== CENTG1 (Centaurin, gamma 1, isoform CRA_b), Homo sapiens [A0A024RB55] ==

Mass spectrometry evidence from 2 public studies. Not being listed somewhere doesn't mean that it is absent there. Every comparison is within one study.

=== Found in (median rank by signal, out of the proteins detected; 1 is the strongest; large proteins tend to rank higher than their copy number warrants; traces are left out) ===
GAMG cells; #1200 of 7400 (1 study)
blood platelets; #1500 of 4100 (1 study)
HepG2 cells; #4800 of 7800 (1 study)